# XP_003357777.1 (cytoplasmic aconitate hydratase) in Sus scrofa

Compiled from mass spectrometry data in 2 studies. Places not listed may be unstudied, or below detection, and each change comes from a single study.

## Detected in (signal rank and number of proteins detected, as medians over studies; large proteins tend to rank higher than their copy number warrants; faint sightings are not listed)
* skeletal muscle [#680 of 1800 (2 studies, 610 to 740)]
* skeletal muscle (thigh) [#720 of 1700 (1 study)]
* heart [#630 of 1300 (2 studies, 600 to 660)]
* skeletal muscle (upper arm) [#710 of 1600 (1 study)]